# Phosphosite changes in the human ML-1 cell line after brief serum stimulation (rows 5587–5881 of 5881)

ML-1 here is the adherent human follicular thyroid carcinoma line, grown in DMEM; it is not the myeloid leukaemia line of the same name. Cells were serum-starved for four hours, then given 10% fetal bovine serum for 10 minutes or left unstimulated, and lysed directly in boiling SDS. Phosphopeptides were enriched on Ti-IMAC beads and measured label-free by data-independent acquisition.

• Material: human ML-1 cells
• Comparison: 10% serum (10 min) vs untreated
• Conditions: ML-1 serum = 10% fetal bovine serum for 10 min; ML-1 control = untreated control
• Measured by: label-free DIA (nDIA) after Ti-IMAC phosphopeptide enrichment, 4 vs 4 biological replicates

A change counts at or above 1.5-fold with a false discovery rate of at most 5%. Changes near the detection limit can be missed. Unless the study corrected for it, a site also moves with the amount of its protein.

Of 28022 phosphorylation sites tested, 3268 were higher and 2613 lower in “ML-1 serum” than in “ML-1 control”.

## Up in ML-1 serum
• AHNAK S2836 Neuroblast differentiation-associated protein AHNAK [Q09666] — 1.7×, 4/4 agree
• ASXL2 S1154 Putative Polycomb group protein ASXL2 [Q76L83] — 1.7×, 4/4 agree
• RBMXL1 S174 RNA binding motif protein, X-linked-like-1 [Q96E39] — 1.7×, 4/4 agree
• TNS3 S811 Tensin-3 [Q68CZ2] — 1.7×, 4/4 agree
• SHROOM3 S913 Protein Shroom3 [Q8TF72] — 1.7×, 4/4 agree
• R3HDM1 S381 R3H domain-containing protein 1 [Q15032] — 1.7×, 4/4 agree
• GSDMD S252 Gasdermin-D [P57764] — 1.7×, 4/4 agree
• LRP12 S749 Low-density lipoprotein receptor-related protein 12 [Q9Y561] — 1.7×, 4/4 agree
• MAP3K6 S964 Mitogen-activated protein kinase kinase kinase 6 [O95382] — 1.7×, 4/4 agree
• DBN1 T346 Drebrin [Q16643] — 1.7×, 4/4 agree
• IRS2 T527 Insulin receptor substrate 2 [Q9Y4H2] — 1.7×, 4/4 agree
• ARFGAP3 S143 ADP-ribosylation factor GTPase-activating protein 3 [Q9NP61] — 1.7×, 4/4 agree
• TRERF1 Y683 Transcriptional-regulating factor 1 [Q96PN7] — 1.7×, 4/4 agree
• MYL9 T19 Myosin regulatory light polypeptide 9 [P24844] — 1.7×, 4/4 agree
• PTPDC1 S438 Protein tyrosine phosphatase domain-containing protein 1 [A2A3K4] — 1.7×, 4/4 agree
• KIAA1217 S1684 Sickle tail protein homolog [Q5T5P2] — 1.7×, 4/4 agree
• PHKA2 S1044 Phosphorylase b kinase regulatory subunit alpha, liver isoform [P46019] — 1.7×, 4/4 agree
• MAPK12 Y185 Mitogen-activated protein kinase 12 [P53778] — 1.7×, 4/4 agree
• COBLL1 S256 Cordon-bleu protein-like 1 [Q53SF7] — 1.7×, 4/4 agree
• BRWD1 S696 Bromodomain and WD repeat-containing protein 1 [Q9NSI6] — 1.7×, 4/4 agree
• USP6NL S784 USP6 N-terminal-like protein [Q92738] — 1.7×, 4/4 agree
• IST1 S307 IST1 homolog [P53990] — 1.7×, 4/4 agree
• MAP1A S1749 Microtubule-associated protein 1A [P78559] — 1.7×, 4/4 agree
• WDR7 S636 WD repeat-containing protein 7 [Q9Y4E6] — 1.7×, 4/4 agree
• CYLD S422 Ubiquitin carboxyl-terminal hydrolase CYLD [Q9NQC7] — 1.7×, 4/4 agree
• EML3 T881 Echinoderm microtubule-associated protein-like 3 [Q32P44] — 1.7×, 4/4 agree
• TNK2 Y284 Activated CDC42 kinase 1 [Q07912] — 1.7×, 4/4 agree
• FKBP15 S619 FK506-binding protein 15 [Q5T1M5] — 1.7×, 4/4 agree
• EPS8 S58 Epidermal growth factor receptor kinase substrate 8 [Q12929] — 1.7×, 4/4 agree
• NCOA7 S208 Nuclear receptor coactivator 7 [Q8NI08] — 1.7×, 4/4 agree
• MTMR3 S975 Phosphatidylinositol-3,5-bisphosphate 3-phosphatase MTMR3 [Q13615] — 1.6×, 4/4 agree
• SAFB2 S194 Scaffold attachment factor B2 [Q14151] — 1.6×, 4/4 agree
• PAX8 S303 Paired box protein Pax-8 [Q06710] — 1.6×, 4/4 agree
• MKI67 S1983 Proliferation marker protein Ki-67 [P46013] — 1.6×, 4/4 agree
• HECTD4 S1107 Probable E3 ubiquitin-protein ligase HECTD4 [Q9Y4D8] — 1.6×, 4/4 agree
• MAP3K20 S648 Mitogen-activated protein kinase kinase kinase 20 [Q9NYL2] — 1.6×, 4/4 agree
• PPP1R9B S205 Neurabin-2 [Q96SB3] — 1.6×, 4/4 agree
• PIP4K2B S17 Phosphatidylinositol 5-phosphate 4-kinase type-2 beta [P78356] — 1.6×, 4/4 agree
• ARID1A S382 AT-rich interactive domain-containing protein 1A [O14497] — 1.6×, 4/4 agree
• PFKFB3 S461 6-phosphofructo-2-kinase/fructose-2,6-bisphosphatase 3 [Q16875] — 1.6×, 4/4 agree
• CDC42SE1 S74 CDC42 small effector protein 1 [Q9NRR8] — 1.6×, 4/4 agree
• MYO5A S1652 Unconventional myosin-Va [Q9Y4I1] — 1.6×, 4/4 agree
• PDLIM7 T251 PDZ and LIM domain protein 7 [Q9NR12] — 1.6×, 4/4 agree
• ZFYVE16 S815 Zinc finger FYVE domain-containing protein 16 [Q7Z3T8] — 1.6×, 4/4 agree
• CAMKK1 S52 Calcium/calmodulin-dependent protein kinase kinase 1 [Q8N5S9] — 1.6×, 4/4 agree
• CHD8 S432 Chromodomain-helicase-DNA-binding protein 8 [Q9HCK8] — 1.6×, 4/4 agree
• DOCK2 S587 Dedicator of cytokinesis protein 2 [Q92608] — 1.6×, 4/4 agree
• ARFGAP1 S155 ADP-ribosylation factor GTPase-activating protein 1 [Q8N6T3] — 1.6×, 4/4 agree
• MARK2 S619 Serine/threonine-protein kinase MARK2 [Q7KZI7] — 1.6×, 4/4 agree
• FAM114A1 S261 Protein NOXP20 [Q8IWE2] — 1.6×, 4/4 agree
• PRAG1 S745 Inactive tyrosine-protein kinase PRAG1 [Q86YV5] — 1.6×, 4/4 agree
• DMXL2 S1400 DmX-like protein 2 [Q8TDJ6] — 1.6×, 4/4 agree
• HDGFL2 S454 Hepatoma-derived growth factor-related protein 2 [Q7Z4V5] — 1.6×, 4/4 agree
• UBR4 S362 E3 ubiquitin-protein ligase UBR4 [Q5T4S7] — 1.6×, 4/4 agree
• PNPLA2 S428 Patatin-like phospholipase domain-containing protein 2 [Q96AD5] — 1.6×, 4/4 agree
• MPZL1 Y241 Myelin protein zero-like protein 1 [O95297] — 1.6×, 4/4 agree
• DYNC1LI2 S446 Cytoplasmic dynein 1 light intermediate chain 2 [O43237] — 1.6×, 4/4 agree
• RBM3 S147 RNA-binding protein 3 [P98179] — 1.6×, 4/4 agree
• TJP2 S986 Tight junction protein 2 [Q9UDY2] — 1.6×, 4/4 agree
• SLC16A7 S472 Monocarboxylate transporter 2 [O60669] — 1.6×, 4/4 agree
• CHAMP1 S319 Chromosome alignment-maintaining phosphoprotein 1 [Q96JM3] — 1.6×, 4/4 agree
• CHAMP1 S308 Chromosome alignment-maintaining phosphoprotein 1 [Q96JM3] — 1.6×, 4/4 agree
• PAK2 S55 Serine/threonine-protein kinase PAK 2 [Q13177] — 1.6×, 4/4 agree
• MN1 S1007 Transcriptional activator MN1 [Q10571] — 1.6×, 4/4 agree
• DR1 S106 Protein Dr1 [Q01658] — 1.6×, 4/4 agree
• TJAP1 S214 Tight junction-associated protein 1 [Q5JTD0] — 1.6×, 4/4 agree
• MGA S1208 MAX gene-associated protein [Q8IWI9] — 1.6×, 4/4 agree
• ABRAXAS2 S280 BRISC complex subunit Abraxas 2 [Q15018] — 1.6×, 4/4 agree
• POLR2A S1931 DNA-directed RNA polymerase II subunit RPB1 [P24928] — 1.6×, 4/4 agree
• DCBLD2 S598 Discoidin, CUB and LCCL domain-containing protein 2 [Q96PD2] — 1.6×, 4/4 agree
• DVL1 S119 Segment polarity protein dishevelled homolog DVL-1 [O14640] — 1.6×, 4/4 agree
• DVL1 S115 Segment polarity protein dishevelled homolog DVL-1 [O14640] — 1.6×, 4/4 agree
• DCAF12 S15 DDB1- and CUL4-associated factor 12 [Q5T6F0] — 1.6×, 4/4 agree
• TNIP1 S627 TNFAIP3-interacting protein 1 [Q15025] — 1.6×, 4/4 agree
• NHSL2 T867 NHS-like protein 2 [Q5HYW2] — 1.6×, 4/4 agree
• ARHGAP20 S46 Rho GTPase-activating protein 20 [Q9P2F6] — 1.6×, 4/4 agree
• SUN1 S138 SUN domain-containing protein 1 [O94901] — 1.6×, 4/4 agree
• CTTN S426 Src substrate cortactin [Q14247] — 1.6×, 4/4 agree
• AKAP13 T2467 A-kinase anchor protein 13 [Q12802] — 1.6×, 4/4 agree
• PPP1R9B S100 Neurabin-2 [Q96SB3] — 1.6×, 4/4 agree
• ARHGEF28 S624 Rho guanine nucleotide exchange factor 28 [Q8N1W1] — 1.6×, 4/4 agree
• FCHSD2 S646 F-BAR and double SH3 domains protein 2 [O94868] — 1.6×, 4/4 agree
• MATR3 S157 Matrin-3 [P43243] — 1.6×, 4/4 agree
• OSBPL8 S68 Oxysterol-binding protein-related protein 8 [Q9BZF1] — 1.6×, 4/4 agree
• ICE2 S17 Little elongation complex subunit 2 [Q659A1] — 1.6×, 4/4 agree
• MGA S851 MAX gene-associated protein [Q8IWI9] — 1.6×, 4/4 agree
• PRKD1 S208 Serine/threonine-protein kinase D1 [Q15139] — 1.6×, 4/4 agree
• ASAP1 S843 Arf-GAP with SH3 domain, ANK repeat and PH domain-containing protein 1 [Q9ULH1] — 1.6×, 4/4 agree
• ASAP1 S839 Arf-GAP with SH3 domain, ANK repeat and PH domain-containing protein 1 [Q9ULH1] — 1.6×, 4/4 agree
• AHNAK S5110 Neuroblast differentiation-associated protein AHNAK [Q09666] — 1.6×, 4/4 agree
• STX7 T4 Syntaxin-7 [O15400] — 1.6×, 4/4 agree
• EPPK1 S3251 Epiplakin [P58107] — 1.6×, 4/4 agree
• PXN Y118 Paxillin [P49023] — 1.6×, 4/4 agree
• ESYT2 S691 Extended synaptotagmin-2 [A0FGR8] — 1.6×, 4/4 agree
• AGFG2 S451 Arf-GAP domain and FG repeat-containing protein 2 [O95081] — 1.6×, 4/4 agree
• PLEC T4030 Plectin [Q15149] — 1.6×, 4/4 agree
• ATG2B S255 Autophagy-related protein 2 homolog B [Q96BY7] — 1.6×, 4/4 agree
• ACBD3 S316 Golgi resident protein GCP60 [Q9H3P7] — 1.6×, 4/4 agree
• MSTO1 S143 Protein misato homolog 1 [Q9BUK6] — 1.6×, 4/4 agree
• TTC28 S2224 Tetratricopeptide repeat protein 28 [Q96AY4] — 1.6×, 4/4 agree
• PRKD1 S249 Serine/threonine-protein kinase D1 [Q15139] — 1.6×, 4/4 agree
• CTNND2 S490 Catenin delta-2 [Q9UQB3] — 1.6×, 4/4 agree
• KIAA1671 S797 Uncharacterized protein KIAA1671 [Q9BY89] — 1.6×, 4/4 agree
• ITPKB S43 Inositol-trisphosphate 3-kinase B [P27987] — 1.6×, 4/4 agree
• PPP1R12A S910 Protein phosphatase 1 regulatory subunit 12A [O14974] — 1.6×, 4/4 agree
• TBC1D4 S341 TBC1 domain family member 4 [O60343] — 1.6×, 4/4 agree
• DOCK7 S888 Dedicator of cytokinesis protein 7 [Q96N67] — 1.6×, 4/4 agree
• GAPVD1 S566 GTPase-activating protein and VPS9 domain-containing protein 1 [Q14C86] — 1.6×, 4/4 agree
• GOLGA3 S140 Golgin subfamily A member 3 [Q08378] — 1.6×, 4/4 agree
• EPN2 S426 Epsin-2 [O95208] — 1.6×, 4/4 agree
• FBXO42 S545 F-box only protein 42 [Q6P3S6] — 1.6×, 4/4 agree
• AHDC1 S1399 Transcription factor Gibbin [Q5TGY3] — 1.6×, 4/4 agree
• MMACHC S245 Cyanocobalamin reductase / alkylcobalamin dealkylase [Q9Y4U1] — 1.6×, 4/4 agree
• AHNAK S4258 Neuroblast differentiation-associated protein AHNAK [Q09666] — 1.6×, 4/4 agree
• AHNAK S4460 Neuroblast differentiation-associated protein AHNAK [Q09666] — 1.6×, 4/4 agree
• AHNAK S2580 Neuroblast differentiation-associated protein AHNAK [Q09666] — 1.6×, 4/4 agree
• AHNAK S4002 Neuroblast differentiation-associated protein AHNAK [Q09666] — 1.6×, 4/4 agree
• CTDSPL2 S9 CTD small phosphatase-like protein 2 [Q05D32] — 1.6×, 4/4 agree
• RAB11FIP5 S395 Rab11 family-interacting protein 5 [Q9BXF6] — 1.6×, 4/4 agree
• WFS1 S32 Wolframin [O76024] — 1.6×, 4/4 agree
• AKAP13 S1849 A-kinase anchor protein 13 [Q12802] — 1.6×, 4/4 agree
• MEX3A S338 RNA-binding protein MEX3A [A1L020] — 1.6×, 4/4 agree
• CTIF S299 CBP80/20-dependent translation initiation factor [O43310] — 1.6×, 4/4 agree
• EPS15 S746 Epidermal growth factor receptor substrate 15 [P42566] — 1.6×, 4/4 agree
• NDRG3 T329 Protein NDRG3 [Q9UGV2] — 1.6×, 4/4 agree
• DNM1L S529 Dynamin-1-like protein [O00429] — 1.6×, 4/4 agree
• FMNL3 T95 Formin-like protein 3 [Q8IVF7] — 1.6×, 4/4 agree
• STIM1 S628 Stromal interaction molecule 1 [Q13586] — 1.6×, 4/4 agree
• EEIG1 S251 Early estrogen-induced gene 1 protein [Q5T9C2] — 1.6×, 4/4 agree
• RPL29 S142 Large ribosomal subunit protein eL29 [P47914] — 1.6×, 4/4 agree
• TPR T653 Nucleoprotein TPR [P12270] — 1.6×, 4/4 agree
• SEC16A S1369 Protein transport protein Sec16A [O15027] — 1.6×, 4/4 agree
• MTSS2 S456 Protein MTSS 2 [Q765P7] — 1.6×, 4/4 agree
• IRS2 S365 Insulin receptor substrate 2 [Q9Y4H2] — 1.6×, 4/4 agree
• FCHO2 S508 F-BAR domain only protein 2 [Q0JRZ9] — 1.6×, 4/4 agree
• RSBN1L S536 Lysine-specific demethylase RSBN1L [Q6PCB5] — 1.6×, 4/4 agree
• TBC1D4 S588 TBC1 domain family member 4 [O60343] — 1.6×, 4/4 agree
• DENND4C S1337 DENN domain-containing protein 4C [Q5VZ89] — 1.6×, 4/4 agree
• TP53BP1 T1609 TP53-binding protein 1 [Q12888] — 1.6×, 4/4 agree
• HUWE1 T3152 E3 ubiquitin-protein ligase HUWE1 [Q7Z6Z7] — 1.6×, 4/4 agree
• MRTFA S156 Myocardin-related transcription factor A [Q969V6] — 1.6×, 4/4 agree
• NHSL2 S195 NHS-like protein 2 [Q5HYW2] — 1.6×, 4/4 agree
• LRBA S1231 Lipopolysaccharide-responsive and beige-like anchor protein [P50851] — 1.6×, 4/4 agree
• TBC1D2B S316 TBC1 domain family member 2B [Q9UPU7] — 1.6×, 4/4 agree
• PCM1 S977 Pericentriolar material 1 protein [Q15154] — 1.6×, 4/4 agree
• STIM2 S680 Stromal interaction molecule 2 [Q9P246] — 1.6×, 4/4 agree
• SFPQ T687 Splicing factor, proline- and glutamine-rich [P23246] — 1.6×, 4/4 agree
• MICAL1 S1057 [F-actin]-monooxygenase MICAL1 [Q8TDZ2] — 1.6×, 4/4 agree
• KIF1C S990 Kinesin-like protein KIF1C [O43896] — 1.6×, 4/4 agree
• SLC4A7 S556 Sodium bicarbonate cotransporter 3 [Q9Y6M7] — 1.6×, 4/4 agree
• SART1 S448 U4/U6.U5 tri-snRNP-associated protein 1 [O43290] — 1.6×, 4/4 agree
• HS1BP3 S3 HCLS1-binding protein 3 [Q53T59] — 1.6×, 4/4 agree
• RELCH S56 RAB11-binding protein RELCH [Q9P260] — 1.6×, 4/4 agree
• PPP6R1 S759 Serine/threonine-protein phosphatase 6 regulatory subunit 1 [Q9UPN7] — 1.6×, 4/4 agree
• MYCBP2 S3505 E3 ubiquitin-protein ligase MYCBP2 [O75592] — 1.6×, 4/4 agree
• NBN S347 Nibrin [O60934] — 1.6×, 4/4 agree
• BAZ2A S1397 Bromodomain adjacent to zinc finger domain protein 2A [Q9UIF9] — 1.6×, 4/4 agree
• KIF11 S931 Kinesin-like protein KIF11 [P52732] — 1.6×, 4/4 agree
• ARFGAP1 T189 ADP-ribosylation factor GTPase-activating protein 1 [Q8N6T3] — 1.6×, 4/4 agree
• TNS2 S1000 Tensin-2 [Q63HR2] — 1.6×, 4/4 agree
• DOCK6 S872 Dedicator of cytokinesis protein 6 [Q96HP0] — 1.6×, 4/4 agree
• PEAK1 S1248 Inactive tyrosine-protein kinase PEAK1 [Q9H792] — 1.6×, 4/4 agree
• RAPGEF5 S225 Rap guanine nucleotide exchange factor 5 [Q92565] — 1.6×, 4/4 agree
• DENND2B S515 DENN domain-containing protein 2B [P78524] — 1.6×, 4/4 agree
• SALL1 S1198 Sal-like protein 1 [Q9NSC2] — 1.6×, 4/4 agree
• KATNIP S691 Katanin-interacting protein [O60303] — 1.6×, 4/4 agree
• AHNAK S5195 Neuroblast differentiation-associated protein AHNAK [Q09666] — 1.6×, 4/4 agree
• HID1 S593 Protein HID1 [Q8IV36] — 1.6×, 4/4 agree
• DLG5 S1115 Disks large homolog 5 [Q8TDM6] — 1.6×, 4/4 agree
• HOOK3 S707 Protein Hook homolog 3 [Q86VS8] — 1.6×, 4/4 agree
• SEPTIN9 T255 Septin-9 [Q9UHD8] — 1.6×, 4/4 agree
• CUX1 S1216 Homeobox protein cut-like 1 [P39880] — 1.6×, 4/4 agree
• PI4KB T517 Phosphatidylinositol 4-kinase beta [Q9UBF8] — 1.6×, 4/4 agree
• MKRN2 S139 E3 ubiquitin-protein ligase makorin-2 [Q9H000] — 1.6×, 4/4 agree
• REPS1 S482 RalBP1-associated Eps domain-containing protein 1 [Q96D71] — 1.6×, 4/4 agree
• F11R S287 Junctional adhesion molecule A [Q9Y624] — 1.6×, 4/4 agree
• AHNAK S5763 Neuroblast differentiation-associated protein AHNAK [Q09666] — 1.6×, 4/4 agree
• ADRB2 S246 Beta-2 adrenergic receptor [P07550] — 1.6×, 4/4 agree
• KRBA1 S253 Protein KRBA1 [A5PL33] — 1.6×, 4/4 agree
• CTDSPL2 S104 CTD small phosphatase-like protein 2 [Q05D32] — 1.6×, 4/4 agree
• RALGAPB T734 Ral GTPase-activating protein subunit beta [Q86X10] — 1.6×, 4/4 agree
• TP53BP1 T1056 TP53-binding protein 1 [Q12888] — 1.6×, 4/4 agree
• PPFIA1 S530 Liprin-alpha-1 [Q13136] — 1.6×, 4/4 agree
• EXOC1 S487 Exocyst complex component 1 [Q9NV70] — 1.6×, 4/4 agree
• TBC1D15 S70 TBC1 domain family member 15 [Q8TC07] — 1.6×, 4/4 agree
• GAB2 S210 GRB2-associated-binding protein 2 [Q9UQC2] — 1.6×, 4/4 agree
• EXOC1 T568 Exocyst complex component 1 [Q9NV70] — 1.6×, 4/4 agree
• PLEKHA5 S120 Pleckstrin homology domain-containing family A member 5 [Q9HAU0] — 1.6×, 4/4 agree
• SPAG9 S1188 C-Jun-amino-terminal kinase-interacting protein 4 [O60271] — 1.6×, 4/4 agree
• TRIP6 T27 Thyroid receptor-interacting protein 6 [Q15654] — 1.6×, 4/4 agree
• MYCBP2 S3478 E3 ubiquitin-protein ligase MYCBP2 [O75592] — 1.6×, 4/4 agree
• RERE S1266 Arginine-glutamic acid dipeptide repeats protein [Q9P2R6] — 1.6×, 4/4 agree
• GIT2 S614 ARF GTPase-activating protein GIT2 [Q14161] — 1.6×, 4/4 agree
• ADGRG6 S1189 Adhesion G-protein coupled receptor G6 [Q86SQ4] — 1.6×, 4/4 agree
• ARHGAP17 S484 Rho GTPase-activating protein 17 [Q68EM7] — 1.6×, 4/4 agree
• ARHGEF40 S1513 Rho guanine nucleotide exchange factor 40 [Q8TER5] — 1.6×, 4/4 agree
• POLDIP3 S275 Polymerase delta-interacting protein 3 [Q9BY77] — 1.6×, 4/4 agree
• AHNAK S5752 Neuroblast differentiation-associated protein AHNAK [Q09666] — 1.5×, 4/4 agree
• KLC4 S566 Kinesin light chain 4 [Q9NSK0] — 1.5×, 4/4 agree
• CHD2 S1728 Chromodomain-helicase-DNA-binding protein 2 [O14647] — 1.5×, 4/4 agree
• NBR1 S590 Next to BRCA1 gene 1 protein [Q14596] — 1.5×, 4/4 agree
• PLEC S4396 Plectin [Q15149] — 1.5×, 4/4 agree
• BLTP1 T3996 Bridge-like lipid transfer protein family member 1 [Q2LD37] — 1.5×, 4/4 agree
• PTK2 S893 Focal adhesion kinase 1 [Q05397] — 1.5×, 4/4 agree
• LRRFIP1 S467 Leucine-rich repeat flightless-interacting protein 1 [Q32MZ4] — 1.5×, 4/4 agree
• DCBLD1 S635 Discoidin, CUB and LCCL domain-containing protein 1 [Q8N8Z6] — 1.5×, 4/4 agree
• RPS6KB1 S427 Ribosomal protein S6 kinase beta-1 [P23443] — 1.5×, 4/4 agree
• SENP2 S344 Sentrin-specific protease 2 [Q9HC62] — 1.5×, 4/4 agree
• PAK2 S19 Serine/threonine-protein kinase PAK 2 [Q13177] — 1.5×, 4/4 agree
• NUP153 S338 Nuclear pore complex protein Nup153 [P49790] — 1.5×, 4/4 agree
• TNKS1BP1 S435 182 kDa tankyrase-1-binding protein [Q9C0C2] — 1.5×, 4/4 agree
• LLGL2 S1000 LLGL scribble cell polarity complex component 2 [Q6P1M3] — 1.5×, 4/4 agree
• CEP170B S1179 Centrosomal protein of 170 kDa protein B [Q9Y4F5] — 1.5×, 4/4 agree
• NHS S471 Actin remodeling regulator NHS [Q6T4R5] — 1.5×, 4/4 agree
• UGP2 S13 UTP--glucose-1-phosphate uridylyltransferase [Q16851] — 1.5×, 4/4 agree
• BAZ2A S135 Bromodomain adjacent to zinc finger domain protein 2A [Q9UIF9] — 1.5×, 4/4 agree
• NCOR2 S54 Nuclear receptor corepressor 2 [Q9Y618] — 1.5×, 4/4 agree
• SMC4 S28 Structural maintenance of chromosomes protein 4 [Q9NTJ3] — 1.5×, 4/4 agree
• NCOA6 S2018 Nuclear receptor coactivator 6 [Q14686] — 1.5×, 4/4 agree
• TNS2 T1118 Tensin-2 [Q63HR2] — 1.5×, 4/4 agree
• METTL3 S43 N(6)-adenosine-methyltransferase catalytic subunit METTL3 [Q86U44] — 1.5×, 4/4 agree
• CERT1 S377 Ceramide transfer protein [Q9Y5P4] — 1.5×, 4/4 agree
• ANKS1A S887 Ankyrin repeat and SAM domain-containing protein 1A [Q92625] — 1.5×, 4/4 agree
• TICRR S865 Treslin [Q7Z2Z1] — 1.5×, 4/4 agree
• PEAK1 S495 Inactive tyrosine-protein kinase PEAK1 [Q9H792] — 1.5×, 4/4 agree
• PATL1 S120 Protein PAT1 homolog 1 [Q86TB9] — 1.5×, 4/4 agree
• MAP1B S1764 Microtubule-associated protein 1B [P46821] — 1.5×, 4/4 agree
• SLC12A4 T983 Solute carrier family 12 member 4 [Q9UP95] — 1.5×, 4/4 agree
• SAMD4B S238 Protein Smaug homolog 2 [Q5PRF9] — 1.5×, 4/4 agree
• SPAG9 S203 C-Jun-amino-terminal kinase-interacting protein 4 [O60271] — 1.5×, 4/4 agree
• SAMD11 S640 Sterile alpha motif domain-containing protein 11 [Q96NU1] — 1.5×, 4/4 agree
• ARMCX2 T73 Armadillo repeat-containing X-linked protein 2 [Q7L311] — 1.5×, 4/4 agree
• IRS2 S1203 Insulin receptor substrate 2 [Q9Y4H2] — 1.5×, 4/4 agree
• GIT1 S508 ARF GTPase-activating protein GIT1 [Q9Y2X7] — 1.5×, 4/4 agree
• ATP2B1 S1140 Plasma membrane calcium-transporting ATPase 1 [P20020] — 1.5×, 4/4 agree
• STK10 S13 Serine/threonine-protein kinase 10 [O94804] — 1.5×, 4/4 agree
• CSPP1 S901 Centrosome and spindle pole-associated protein 1 [Q1MSJ5] — 1.5×, 4/4 agree
• ZDHHC5 S299 Palmitoyltransferase ZDHHC5 [Q9C0B5] — 1.5×, 4/4 agree
• HMGXB4 S497 HMG domain-containing protein 4 [Q9UGU5] — 1.5×, 4/4 agree
• KIFC3 S817 Kinesin-like protein KIFC3 [Q9BVG8] — 1.5×, 4/4 agree
• BAG3 S195 BAG family molecular chaperone regulator 3 [O95817] — 1.5×, 4/4 agree
• MAPK1 Y187 Mitogen-activated protein kinase 1 [P28482] — 1.5×, 4/4 agree
• FRYL S1957 Protein furry homolog-like [O94915] — 1.5×, 4/4 agree
• NHSL2 S179 NHS-like protein 2 [Q5HYW2] — 1.5×, 4/4 agree
• ANKS1A S29 Ankyrin repeat and SAM domain-containing protein 1A [Q92625] — 1.5×, 4/4 agree
• VPS13B S3052 Intermembrane lipid transfer protein VPS13B [Q7Z7G8] — 1.5×, 4/4 agree
• LIMCH1 S377 LIM and calponin homology domains-containing protein 1 [Q9UPQ0] — 1.5×, 4/4 agree
• EIF6 S235 Eukaryotic translation initiation factor 6 [P56537] — 1.5×, 4/4 agree
• DBNL S283 Drebrin-like protein [Q9UJU6] — 1.5×, 4/4 agree
• OGT S20 UDP-N-acetylglucosamine--peptide N-acetylglucosaminyltransferase 110 kDa subunit [O15294] — 1.5×, 4/4 agree
• TNKS1BP1 S691 182 kDa tankyrase-1-binding protein [Q9C0C2] — 1.5×, 4/4 agree
• TNKS1BP1 S1138 182 kDa tankyrase-1-binding protein [Q9C0C2] — 1.5×, 4/4 agree
• MTOR S1261 Serine/threonine-protein kinase mTOR [P42345] — 1.5×, 4/4 agree
• FAM193A S1129 Protein FAM193A [P78312] — 1.5×, 4/4 agree
• DOCK7 S2129 Dedicator of cytokinesis protein 7 [Q96N67] — 1.5×, 4/4 agree
• NBEAL1 S2679 Neurobeachin-like protein 1 [Q6ZS30] — 1.5×, 4/4 agree
• DNAJC9 S109 DnaJ homolog subfamily C member 9 [Q8WXX5] — 1.5×, 4/4 agree
• TRAK1 T539 Trafficking kinesin-binding protein 1 [Q9UPV9] — 1.5×, 4/4 agree
• RNF8 S157 E3 ubiquitin-protein ligase RNF8 [O76064] — 1.5×, 4/4 agree
• USP24 S2077 Ubiquitin carboxyl-terminal hydrolase 24 [Q9UPU5] — 1.5×, 4/4 agree
• TNIK S640 TRAF2 and NCK-interacting protein kinase [Q9UKE5] — 1.5×, 4/4 agree
• ZNF174 T165 Zinc finger protein 174 [Q15697] — 1.5×, 4/4 agree
• TASOR2 S1220 Protein TASOR 2 [Q5VWN6] — 1.5×, 4/4 agree
• RAPH1 S1189 Ras-associated and pleckstrin homology domains-containing protein 1 [Q70E73] — 1.5×, 4/4 agree
• AHNAK S2313 Neuroblast differentiation-associated protein AHNAK [Q09666] — 1.5×, 4/4 agree
• ARHGEF26 S222 Rho guanine nucleotide exchange factor 26 [Q96DR7] — 1.5×, 4/4 agree
• KIF2C S115 Kinesin-like protein KIF2C [Q99661] — 1.5×, 4/4 agree
• VIPAS39 S121 Spermatogenesis-defective protein 39 homolog [Q9H9C1] — 1.5×, 4/4 agree
• STRA6 S623 Receptor for retinol uptake STRA6 [Q9BX79] — 1.5×, 4/4 agree
• EPS15L1 S244 Epidermal growth factor receptor substrate 15-like 1 [Q9UBC2] — 1.5×, 4/4 agree
• PDAP1 S178 28 kDa heat- and acid-stable phosphoprotein [Q13442] — 1.5×, 4/4 agree
• TOM1 S355 Target of Myb1 membrane trafficking protein [O60784] — 1.5×, 4/4 agree
• DENND4C S1662 DENN domain-containing protein 4C [Q5VZ89] — 1.5×, 4/4 agree
• TJP1 S1366 Tight junction protein 1 [Q07157] — 1.5×, 4/4 agree
• JADE1 S743 Protein Jade-1 [Q6IE81] — 1.5×, 4/4 agree
• ARHGEF17 S142 Rho guanine nucleotide exchange factor 17 [Q96PE2] — 1.5×, 4/4 agree
• SMIM1 S27 Small integral membrane protein 1 [B2RUZ4] — 1.5×, 4/4 agree
• WIZ S1012 Protein Wiz [O95785] — 1.5×, 4/4 agree
• WIZ S1017 Protein Wiz [O95785] — 1.5×, 4/4 agree
• RAPH1 S571 Ras-associated and pleckstrin homology domains-containing protein 1 [Q70E73] — 1.5×, 4/4 agree
• IQSEC2 S344 IQ motif and SEC7 domain-containing protein 2 [Q5JU85] — 1.5×, 4/4 agree
• CARMIL1 S1331 F-actin-uncapping protein LRRC16A [Q5VZK9] — 1.5×, 4/4 agree
• CEP170 S1059 Centrosomal protein of 170 kDa [Q5SW79] — 1.5×, 4/4 agree
• TMEM201 S454 Transmembrane protein 201 [Q5SNT2] — 1.5×, 4/4 agree
• PALM2AKAP2 S951 PALM2-AKAP2 fusion protein [Q9Y2D5] — 1.5×, 4/4 agree
• DOCK7 S1306 Dedicator of cytokinesis protein 7 [Q96N67] — 1.5×, 4/4 agree
• KALRN S1897 Kalirin [O60229] — 1.5×, 4/4 agree
• MAGEL2 S1018 MAGE-like protein 2 [Q9UJ55] — 1.5×, 4/4 agree
• MDFIC S124 MyoD family inhibitor domain-containing protein [Q9P1T7] — 1.5×, 4/4 agree
• ERRFI1 T131 ERBB receptor feedback inhibitor 1 [Q9UJM3] — 1.5×, 4/4 agree
• ERRFI1 T127 ERBB receptor feedback inhibitor 1 [Q9UJM3] — 1.5×, 4/4 agree
• GFPT2 S244 Glutamine--fructose-6-phosphate aminotransferase [isomerizing] 2 [O94808] — 1.5×, 4/4 agree
• WIZ T1337 Protein Wiz [O95785] — 1.5×, 4/4 agree
• NR2C1 T218 Nuclear receptor subfamily 2 group C member 1 [P13056] — 1.5×, 4/4 agree
• ABCC1 S915 Multidrug resistance-associated protein 1 [P33527] — 1.5×, 4/4 agree